**Lag3 (Lymphocyte activation gene 3 protein) in Mus musculus**

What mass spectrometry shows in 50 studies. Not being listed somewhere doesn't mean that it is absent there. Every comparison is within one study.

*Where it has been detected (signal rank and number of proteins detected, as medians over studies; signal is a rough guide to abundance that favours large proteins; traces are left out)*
• cerebrospinal fluid — #360 of 1500 (6 studies, 290 to 700)
• cytotoxic T cells — #1200 of 6600 (5 studies, 740 to 2900)
• CD8+ T cells — #1100 of 5700 (9 studies, middle half 890 to 1500)
• T cells — #1300 of 7400 (1 study)
• activated splenocytes — #1300 of 5000 (1 study)
• activated T cells — #960 of 2300 (1 study)
• cortex — #1800 of 6700 (1 study)
• lymph node T cells — #2100 of 7000 (1 study)
• Th17 cells — #1800 of 4600 (2 studies, 1700 to 1900)
• T-cell blasts — #1800 of 4100 (1 study)
• activated CD4+ T cells — #2200 of 4600 (2 studies, 1900 to 2400)
• Th2 cells — #3100 of 7200 (2 studies, 2600 to 3500)
• CD4+ T cells — #3400 of 7400 (2 studies, 1500 to 5200)
• microglia — #3900 of 6700 (4 studies, 3500 to 4600)
• splenic red pulp macrophages — #4400 of 6400 (1 study)
• cultured microglia — #4800 of 7000 (1 study)
• spleen — #5300 of 8300 (3 studies, 5100 to 5500)

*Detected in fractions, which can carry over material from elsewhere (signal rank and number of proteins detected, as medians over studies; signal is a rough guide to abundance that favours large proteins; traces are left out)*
• cytotoxic T cells, extracellular vesicles — #220 of 1500 (1 study)
• T-cell blasts, exosomes — #570 of 3500 (1 study)

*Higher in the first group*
• Myc knockout vs control — splenic follicular B cells from mice, sorted and activated in culture with anti-IgM and IL-4 for 24 h — 3.9-fold (n=3)
• LPS and IL-4 (24 h) vs naive — CD19+ B cells sorted from lymph nodes of adult C57BL/6 mice — 1.6-fold (n=3)
• anti-IgM (40 h) vs naive — B cells purified from lymph nodes of adult C57BL/6 mice — 2.4-fold (n=3)
• anti-IgM + anti-CD40 (40 h) vs naive — B cells purified from lymph nodes of adult C57BL/6 mice — 2.4-fold (n=3)
• anti-IgM + anti-CD40 + IL-4 (40 h) vs naive — B cells purified from lymph nodes of adult C57BL/6 mice — 2.8-fold (n=3)
• anti-IgM + IL-4 (40 h) vs naive — B cells purified from lymph nodes of adult C57BL/6 mice — 2.7-fold (n=3)
• CD3/CD28 activation for 24 h vs non-stimulated, empty vector — primary CD4+ T cells from mice transduced with an empty vector — 3.5-fold (n=4)
• CD3/CD28 activation for 48 h vs non-stimulated, empty vector — primary CD4+ T cells from mice transduced with an empty vector — 5.6-fold (n=4)
• SGC-0946 vs DMSO — mouse CD8 T cells activated and expanded in culture for 8 days — 2.2-fold (n=4)
• Foxk1 knockout vs wild type, CD3/CD28 stimulation for 24 h — CD8+ T cells from wild-type mice — 2.9-fold (n=4)
• CD3/CD28 stimulation for 48 h vs not stimulated, Foxk1 knockout — CD8+ T cells from wild-type mice — quantified only in KO 48 h (n=4)
• APPPS1 transgenic vs non-transgenic — cerebrospinal fluid of old mice — 3-fold (n=8)
• A30P alpha-synuclein transgenic vs wild type, at 18 months of age — cerebrospinal fluid of mice — 2.3-fold (n=6)
• 18 months vs 3 months of age, A30P transgenic — cerebrospinal fluid of mice — 7.1-fold (n=6)
• 5xFAD (isotype IgG) vs wild type (PBS) — cerebrospinal fluid of adult female mice — 8.5-fold (n=5)
• lysolecithin lesion at 14 dpi vs no injection — corpus callosum of mice — quantified only in 14 dpi (n=5)
• Tg-SwDI vs wild type, both placebo treated — hippocampus of female mice — 1.7-fold (n=4)
• 24 h activation with anti-CD3/CD28 vs resting, young mice — naive CD4+ T cells purified from spleens of mice — quantified only in young activated (n=3)
• hypoxia vs normoxia, wild type — murine T cells — 3.3-fold (n=4)
• Stat3 S727 mutant vs wild type — in vitro differentiated Th17 T cells from mouse — 2.6-fold (n=4)

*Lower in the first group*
• FOXK1 overexpression vs empty vector, both activated with CD3/CD28 for 48 h — primary CD4+ T cells from mice transduced with a Foxk1 vector vs primary CD4+ T cells from mice transduced with an empty vector — 1.7-fold (n=4)
• PD184352 (2 uM) vs no inhibitor, both GP33-stimulated for 24 h — CD8 T cells sorted from lymph nodes of P14 TCR-transgenic mice after in vitro peptide stimulation — 1.6-fold (n=3)
• Tmed10 knockout vs non-targeting control sgRNA — anti-CD3-activated CD8 T cells from spleens of OT-I/Cas9 mice, expanded in culture — 1.5-fold (n=6)
• pexidartinib (PLX3397) microglia depletion vs untreated control — cerebrospinal fluid of 3-month-old C57BL/6J mice — 7-fold (n=9)
• Usp30 knockout vs wild type, IL-2 maintained — in vitro activated cytotoxic T lymphocytes from mouse, maintained in IL-2 — 1.9-fold (n=4)
• Usp30 knockout vs wild type, both restimulated with anti-CD3 for 4.5 h — in vitro activated cytotoxic T lymphocytes from mouse, maintained in IL-2 — 1.9-fold (n=4)
• cycloheximide vs none, during 4.5 h anti-CD3 restimulation, wild type — in vitro activated cytotoxic T lymphocytes from mouse, maintained in IL-2 — 1.8-fold (n=4)
• doxycycline (4.5 h) vs untreated, both restimulated with anti-CD3 — mouse cytotoxic T lymphocytes (CD8+ effector T cells) expanded in culture — 1.6-fold (n=4)

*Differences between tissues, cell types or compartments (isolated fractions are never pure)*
• TIS vs parental cell lysate — Mus musculus T-cell blasts — 2-fold higher (n=3)
• exosomes vs parental cell lysate — Mus musculus T-cell blasts — 5.1-fold higher (n=3)
• TIS vs parental cell lysate — Mus musculus T-cell blasts — 3.8-fold higher (n=3)
• exosomes vs parental cell lysate — Mus musculus T-cell blasts — 9-fold higher (n=3)